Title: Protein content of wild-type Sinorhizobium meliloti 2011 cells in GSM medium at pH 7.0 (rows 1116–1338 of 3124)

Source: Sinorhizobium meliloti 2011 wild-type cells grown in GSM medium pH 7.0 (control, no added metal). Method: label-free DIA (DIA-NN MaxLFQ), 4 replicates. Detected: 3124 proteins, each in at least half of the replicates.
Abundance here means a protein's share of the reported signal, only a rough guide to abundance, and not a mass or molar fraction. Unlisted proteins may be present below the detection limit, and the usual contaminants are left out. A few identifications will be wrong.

rank	gene	description	share (ppm)
1116	SMc02152	Helicase-DNA-binding protein	110
1117	SMc03802	ATP-dependent protease	110
1118	SMc02877	Glutamine--fructose-6-phosphate aminotransferase [isomerizing]	110
1119	kpsF2	Arabinose 5-phosphate isomerase	110
1120	pip1	Proline iminopeptidase	110
1121	SMa0241	Epimerase	110
1122	SMa0380	Hydrolase	110
1123	idhA	Inositol 2-dehydrogenase	110
1124	SMc00034	Quinone oxidoreductase	110
1125	SMc00227	FAD assembly factor SdhE	110
1126	def	Peptide deformylase	110
1127	SM_b21182	Carnitine dehydratase	110
1128	SMc03943	gamma-glutamyl-gamma-aminobutyrate hydrolase	110
1129	SMc01582	Alcohol dehydrogenase	110
1130	sthA	Probable soluble pyridine nucleotide transhydrogenase	110
1131	nagA	Probable N-acetylglucosamine-6-phosphate deacetylase	110
1132	pstB	Phosphate import ATP-binding protein PstB	110
1133	gst4	Glutathione S-transferase	110
1134	SMc02705	Hypothetical transmembrane protein	110
1135	SM_b21181	Glutaryl-CoA dehydrogenase protein	110
1136	cycH	Cytochrome c-type biogenesis protein CycH	110
1137	rnr	Ribonuclease R	110
1138	SM_b20278	Carboxymuconolactone decarboxylase-like domain-containing protein	110
1139	gntK	Gluconokinase	110
1140	nusB	Transcription antitermination protein NusB	110
1141	rbfA	Ribosome-binding factor A	110
1142	SMc00063	DUF883 domain-containing protein	110
1143	SM_b21003	Probable oxidoreductase	110
1144	SM_b20600	Uncharacterized protein	110
1145	lexA	LexA repressor	110
1146	nosZ	Nitrous-oxide reductase	110
1147	hisZ	ATP phosphoribosyltransferase regulatory subunit	110
1148	rkpI	Capsular polysaccharide biosynthesis protein RkpI	110
1149	SMa0220	NAD-dependent aldehyde dehydrogenase	110
1150	pheS	Phenylalanine--tRNA ligase alpha subunit	110
1151	SMc04254	Xylose isomerase-like TIM barrel domain-containing protein	110
1152	SMa2227	Transcriptional regulator, GntR family	110
1153	SMc00942	DUF2188 domain-containing protein	100
1154	SMc00779	Probable FAD-linked oxidoreductase	100
1155	SMc00989	Hypothetical signal peptide protein	100
1156	SMc01879	VOC domain-containing protein	100
1157	bioF	2-amino-3-ketobutyrate coenzyme A ligase	100
1158	SMc03227	EVE domain-containing protein	100
1159	cheY1	Chemotaxis regulator protein	100
1160	csd	Cysteine desulfurase	100
1161	hutI	Imidazolonepropionase	100
1162	SMc02522	Short-chain type dehydrogenase/reductase	100
1163	SM_b20804	Membrane-anchored protein	100
1164	SMc03998	Hypothetical transcription regulator protein	100
1165	SMa1149	UspA domain-containing protein	100
1166	codA	CodA cytosine deaminase	100
1167	hppA	K(+)-insensitive pyrophosphate-energized proton pump	100
1168	SMc00876	Iron-sulfur cluster carrier protein	100
1169	alaS2	Probable alanyl-tRNA synthetase	100
1170	ddhA	Glucose-1-phosphate cytidylyltransferase protein	100
1171	SMa1043	Copper-binding protein	100
1172	SMc03828	ATP-binding ABC transporter	100
1173	SMc01263	Hypothetical transmembrane protein	100
1174	repA3	Probable replication protein	100
1175	SMc04435	Bleomycin resistance protein	100
1176	SMc03928	DUF2332 domain-containing protein	100
1177	SMc01960	Oxidoreductase	100
1178	sitA	Manganese ABC transporter periplasmic substrate binding protein	100
1179	clpB	Chaperone protein ClpB	100
1180	SMc03822	Histidine phosphatase family protein	100
1181	SMc00070	Conserved hypothetical signal peptide protein	100
1182	SMc02979	Anaphase-promoting complex subunit 4-like WD40 domain-containing protein	100
1183	phaA2	Probable Na(+)/H(+)-antiporter	100
1184	purN	Phosphoribosylglycinamide formyltransferase	100
1185	SMc02345	Glycine-betaine and choline ABC transporter, permease component	100
1186	SMc01503	Carbohydrate kinase	100
1187	SMc02239	Carboxymuconolactone decarboxylase-like domain-containing protein	100
1188	SMc03773	Acetyltransferase	100
1189	SM_b20509	Transcriptional regulator	100
1190	SMc04092	DUF1674 domain-containing protein	99
1191	cobJ	Probable precorrin-3B C17-methyltransferase	99
1192	SMa0044	DUF2277 domain-containing protein	99
1193	SM_b21410	Methyltransferase,S-Adenosyl-L-methionine (SAM)-MTase protein	99
1194	SMc03097	Outer membrane protein assembly factor	99
1195	SMc01575	YkuD domain-containing protein	99
1196	phnM	PhnM protein	99
1197	SMc00712	Conserved hypothetical transmembrane protein	98
1198	SMc00316	Oxidoreductase UbiH/COQ6 family	98
1199	dhe	(S)-2-haloacid dehalogenase	98
1200	SMc02904	HIT domain-containing protein	97
1201	engB	Probable GTP-binding protein EngB	97
1202	SMc00576	YicC family protein	97
1203	ureG	Urease accessory protein UreG	97
1204	truB	tRNA pseudouridine synthase B	97
1205	mmsA	Methylmalonate-semialdehyde dehydrogenase	97
1206	lsrB	Transcription regulator LysR family	97
1207	pcaB	3-carboxy-cis,cis-muconate cycloisomerase protein	97
1208	SMc01454	AsmA domain-containing protein	97
1209	SMc02683	Purine nucleoside phosphorylase	97
1210	SMc03096	Hypothetical signal peptide protein	97
1211	abfA	Alpha-L-arabinofuranosidase protein	96
1212	rplU	Large ribosomal subunit protein bL21	96
1213	murD	UDP-N-acetylmuramoylalanine--D-glutamate ligase	96
1214	SMc01024	Protein-export membrane protein SecG	96
1215	SMc03791	Zn-dependent protease	95
1216	dppF1	Amino acid or peptide ABC transporter, ATP-binding component	95
1217	SM_b20442	TRAP-type periplasmic solute-binding protein	95
1218	SMc03820	Transcription regulator	95
1219	deoD	Purine nucleoside phosphorylase	95
1220	SM_b20904	ABC transporter, ATP-binding protein	95
1221	SMc00396	Thioesterase domain-containing protein	95
1222	SMc03762	Hypothetical transmembrane protein	95
1223	prfA	Peptide chain release factor 1	94
1224	hisC1	Histidinol-phosphate aminotransferase 1	94
1225	SM_b21598	Transcriptional regulator	94
1226	aarF	Probable ubiquinone biosynthesis protein	94
1227	recR	Recombination protein RecR	94
1228	coaA	Pantothenate kinase	93
1229	rpmB	Large ribosomal subunit protein bL28	93
1230	mfd	Transcription-repair-coupling factor	93
1231	SMc00553	Probable NAD/NADP dependent oxidoreductase	93
1232	SM_b20816	AsmA domain-containing protein	92
1233	SMc01592	Transcription regulator MarR family	92
1234	dapE	Succinyl-diaminopimelate desuccinylase	92
1235	sitB	Manganese ABC transporter ATPase	92
1236	glmU	Bifunctional protein GlmU	92
1237	SMc03992	OmpA-like domain-containing protein	92
1238	SMc02439	Bacterial bifunctional deaminase-reductase C-terminal domain-containing protein	92
1239	SM_b20610	Two-component response regulator protein	92
1240	SMc03874	CarD-like/TRCF RNAP-interacting domain-containing protein	91
1241	SMc04024	Membrane-bound lytic murein transglycosylase	91
1242	lldD1	L-lactate dehydrogenase (Cytochrome) protein	91
1243	pyrD	Dihydroorotate dehydrogenase (quinone)	91
1244	SMc02075	FeS cluster biogenesis domain-containing protein	91
1245	SMc04259	Gentiobiose, salicin, and cellobiose ABC transporter, periplasmic solute-binding component	91
1246	SMc02102	Conserved hypothetical transmembrane protein	91
1247	SMc02243	Hypothetical transmembrane protein	91
1248	adhA2	Probable alcohol dehydrogenase	91
1249	SMc02341	Carbohydrate kinase	90
1250	SMc00340	Phosphoglycerate dehydrogenase	90
1251	SMc00425	Transcription regulator	90
1252	SMc00430	Probable oxidoreductase	90
1253	SM_b21236	ATP-binding protein	90
1254	mltB2	Membrane-bound lytic murein transglycosylase B	90
1255	dlhH	Probable carboxymethylenebutenolidase	90
1256	hisC4	Probable histidinol-phosphate aminotransferase	89
1257	SM_b21572	Amino acid uptake ABC transporter periplasmic solute-binding protein	89
1258	SMa1927	Tripartite tricarboxylate transporter substrate binding protein	89
1259	SMc01628	Polyol ABC transporter, periplasmic solute-binding component	89
1260	mcpX	Probable chemoreceptor (Methyl-accepting chemotaxis) transmembrane protein	89
1261	gyaR	Probable glyoxylate reductase	89
1262	SMc01171	Probable thiosulfate sulfurtransferase	89
1263	uvrD1	DNA 3'-5' helicase	89
1264	SM_b20154	Probable transcriptional regulator	89
1265	nuoC1	NADH-quinone oxidoreductase subunit C 1	89
1266	purF	Amidophosphoribosyltransferase	88
1267	ampC	Beta-lactamase	88
1268	panB	3-methyl-2-oxobutanoate hydroxymethyltransferase	88
1269	cspA	Cold shock protein CspA	88
1270	SMc02802	DNA polymerase III, delta subunit	87
1271	SMa2041	Oxidoreductase	87
1272	panC	Pantothenate synthetase	87
1273	tdh	L-threonine 3-dehydrogenase	87
1274	SM_b20670	Four-carbon acid sugar kinase family protein	87
1275	ptsN	Probable nitrogen regulatory IIA protein	87
1276	SM_b21266	Glycosyl transferase	87
1277	SMc03976	Cell division protein ZapA	87
1278	SMc02897	Cytochrome C transmembrane protein	87
1279	pcm	Protein-L-isoaspartate O-methyltransferase	86
1280	ureE	Urease accessory protein UreE	86
1281	SMc03761	Helicase ATP-binding domain-containing protein	86
1282	serB	Phosphoserine phosphatase	86
1283	SMc02449	Acetyltransferase	86
1284	SMc03258	Transcription regulator GntR family	86
1285	SMc00673	Hydrolase	86
1286	SMa1683	Arylsulfatase	86
1287	SMa1041	Copper binding protein	86
1288	SMc04226	Serine protease inhibitor	86
1289	folA	Dihydrofolate reductase	86
1290	dut	Deoxyuridine 5'-triphosphate nucleotidohydrolase	85
1291	hisE	Phosphoribosyl-ATP pyrophosphatase	85
1292	SMc02106	HIT family protein	85
1293	SM_b20485	Sugar ABC transporter ATP-binding protein	85
1294	nadK	NAD kinase	85
1295	R00615	dTTP/UTP pyrophosphatase	85
1296	SMc02115	Zinc finger CHCC-type domain-containing protein	85
1297	SMc00684	CobW C-terminal domain-containing protein	85
1298	aapQ	Probable general L-amino acid transport permease ABC transporter	85
1299	ispB	Octaprenyl-diphosphate synthase	85
1300	rluD	Pseudouridine synthase	85
1301	SMc00049	DksA C4-type domain-containing protein	85
1302	SMc04180	Hypothetical transmembrane protein	84
1303	frcS	D-ribose pyranase	84
1304	sun	Hypothetical Sun protein	84
1305	amn	AMP nucleosidase	84
1306	pyrC	Dihydroorotase	84
1307	SMc00939	YCII-related domain-containing protein	84
1308	iunH	Inosine-uridine nucleoside N-ribohydrolase	84
1309	SM_b21519	Two-component sensor histidine kinase protein	84
1310	SMc00720	2-component receiver domain protein	84
1311	hflX	GTPase HflX	84
1312	SMc02730	Uncharacterized protein	83
1313	SMc00590	ABC transporter ATP-binding protein	83
1314	SMc01829	Multidrug resistance protein	83
1315	SMc01988	Uncharacterized protein	83
1316	fmt	Methionyl-tRNA formyltransferase	83
1317	katA	Catalase A	82
1318	SMc02704	DUF58 domain-containing protein	82
1319	SMc00468	Histidine phosphatase family protein	82
1320	SM_b20875	Chitooligosaccharide deacetylase	82
1321	SMc00826	Ribosomal RNA small subunit methyltransferase E	82
1322	ribD	Riboflavin biosynthesis protein RibD	82
1323	SM_b20449	Probable methyltransferase	82
1324	SMc00521	Nudix hydrolase domain-containing protein	82
1325	pchB	chorismate mutase	82
1326	fadD	Long-chain-fatty-acid-CoA ligase	82
1327	SMc00345	SelT/SelW/SelH family protein	82
1328	der	GTPase Der	82
1329	SMc01594	Glutamine synthetase	82
1330	SMc01488	Hypothetical transmembrane protein	82
1331	SMa0789	Transcriptional regulator, GntR family	81
1332	asnB	Asparagine synthetase protein	81
1333	SMa1452	Short chain alcohol dehydrogenase-related dehydrogenase	81
1334	agpC	AgpC	81
1335	SM_b20856	ABC transporter, periplasmic solute-binding protein	81
1336	nthA	nitrile hydratase	81
1337	tolA	Hypothetical signal peptide protein	81
1338	SMc04021	Hypothetical transmembrane protein	81